**TG 15:0_34:3**

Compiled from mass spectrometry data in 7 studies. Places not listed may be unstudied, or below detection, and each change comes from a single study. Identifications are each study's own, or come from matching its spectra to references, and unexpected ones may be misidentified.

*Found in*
blood plasma (Homo sapiens) | 3 studies
blood serum (Homo sapiens) | 1 study
umbilical cord blood plasma (Homo sapiens) | 1 study
A549 cells (Homo sapiens) | 1 study

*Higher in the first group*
TLR2 ligand (48 h) vs no ligand, both preloaded with acetylated LDL [bone marrow-derived macrophages from male C57BL/6J mice]: 1.9-fold (n=4)
TLR3 ligand (48 h) vs no ligand, both preloaded with acetylated LDL [bone marrow-derived macrophages from male C57BL/6J mice]: 3.3-fold (n=4)
TLR4 ligand (48 h) vs no ligand, both preloaded with acetylated LDL [bone marrow-derived macrophages from male C57BL/6J mice]: 13-fold (n=4)
TLR7 ligand (48 h) vs no ligand, both preloaded with acetylated LDL [bone marrow-derived macrophages from male C57BL/6J mice]: 8.9-fold (n=4)
TLR9 ligand (48 h) vs no ligand, both preloaded with acetylated LDL [bone marrow-derived macrophages from male C57BL/6J mice]: 2.5-fold (n=4)